# CG9914 – Beta hydroxy acid dehydrogenase 1, isoform A, Drosophila melanogaster [Q9VXI1]

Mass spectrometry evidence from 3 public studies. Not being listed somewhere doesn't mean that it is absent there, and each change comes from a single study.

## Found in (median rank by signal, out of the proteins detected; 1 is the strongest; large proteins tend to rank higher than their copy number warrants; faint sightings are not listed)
  midgut [#76 of 1400 (1 study)]
  male accessory gland [#180 of 1500 (1 study)]
  female reproductive tract [#460 of 1700 (1 study)]

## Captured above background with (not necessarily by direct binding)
  Golgi Mgat2-TurboID vs cytosolic V5-TurboID labeling, in NeutrAvidin pull-downs of biotinylated proteins from fat body of Drosophila melanogaster larvae 6 h after wing imaginal disc ablation: 3.7-fold (n=3)
  ER BirA*G3-ER vs cytosolic V5-TurboID labeling, in NeutrAvidin pull-downs of biotinylated proteins from fat body of Drosophila melanogaster larvae 6 h after wing imaginal disc ablation: 2.8-fold (n=3)